== AP2A2 – AP-2 complex subunit alpha in Sus scrofa [F1RZ02] ==

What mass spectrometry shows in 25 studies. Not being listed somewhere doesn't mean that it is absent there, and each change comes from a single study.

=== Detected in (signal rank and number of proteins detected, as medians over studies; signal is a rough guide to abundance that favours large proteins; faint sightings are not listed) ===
- caudate nucleus | rank 380 of 5100 (1 study)
- cerebral cortex | rank 390 of 4600 (1 study)
- anterior pituitary cells | rank 470 of 6400 (1 study)
- glomerulus | rank 240 of 1400 (1 study)
- kidney | rank 390 of 3300 (1 study)
- airway leukocytes | rank 400 of 2400 (1 study)
- lung lower lobe | rank 620 of 3200 (1 study)
- lung | rank 710 of 4200 (2 studies, 530 to 900)
- lung upper lobe | rank 600 of 2900 (1 study)
- breast | rank 800 of 2200 (1 study)
- lung | rank 1200 of 4600 (1 study)
- endometrium | rank 1300 of 5100 (1 study)
- heart | rank 900 of 2400 (1 study)
- IPEC-J2 cells | rank 890 of 2000 (1 study)
- ileum | rank 1200 of 3300 (1 study)
- cecum | rank 1200 of 3500 (1 study)
- granulosa cells | rank 1500 of 4300 (1 study)
- pancreas | rank 1900 of 6500 (2 studies, 1900 to 2000)
- distal colon | rank 1400 of 3200 (1 study)
- IPEC-J2 cells (Sus scrofa with Salmonella enterica) | rank 1100 of 2100 (1 study)
- pancreatic ductal organoids | rank 2300 of 8300 (1 study)
- liver | rank 1600 of 3700 (2 studies, 1300 to 1900)
- stomach fundus | rank 1400 of 2400 (1 study)
- peripheral blood mononuclear cells | rank 1500 of 2800 (1 study)
- skeletal muscle | rank 1600 of 3000 (1 study)
- left atrium | rank 2300 of 5200 (1 study)
- left ventricle | rank 2300 of 5000 (1 study)
- right ventricle | rank 2300 of 5000 (1 study)
- right atrium | rank 2400 of 5200 (1 study)
- longissimus dorsi muscle | rank 2600 of 5100 (1 study)
- proximal colon | rank 2400 of 3500 (1 study)

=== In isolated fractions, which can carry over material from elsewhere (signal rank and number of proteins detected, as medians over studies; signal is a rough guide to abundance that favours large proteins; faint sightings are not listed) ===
- liver, microsomes | rank 240 of 1600 (1 study)
- gastric parietal cells, tubulovesicles | rank 530 of 2400 (1 study)

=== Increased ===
- Duchenne muscular dystrophy model (DMD exon 52 deletion) vs wild type [skeletal muscle (tibialis cranialis) of 3.5-month-old pigs]: 1.8× (n=3)

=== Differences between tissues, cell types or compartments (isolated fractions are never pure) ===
- jejunum vs proximal colon [gastrointestinal mucus of adult pig]: 1.3× lower (n=3)